TAP1 protein (TAP1), Bos taurus

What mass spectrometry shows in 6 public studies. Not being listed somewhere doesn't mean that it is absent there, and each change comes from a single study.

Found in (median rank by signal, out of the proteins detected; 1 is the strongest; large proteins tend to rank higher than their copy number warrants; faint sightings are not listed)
* MDBK cells (Bos taurus with Caprine alphaherpesvirus 1); #830 of 3100 (1 study)
* myoblasts; #1200 of 4800 (1 study)
* MDBK cells; #1100 of 3100 (1 study)
* testis; #1600 of 4400 (1 study)
* kidney; #2500 of 5200 (1 study)
* granulosa cells; #2400 of 4100 (1 study)

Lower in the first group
* primary bovine myoblast lines derived from skeletal muscle and expanded in culture; conventional differentiation medium vs undifferentiated myoblasts in myoblast medium: 1.5× (n=2)

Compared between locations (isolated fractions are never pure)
* Bos taurus decellularized extracellular matrix; endometrium vs oviduct: 2.1× higher (n=10)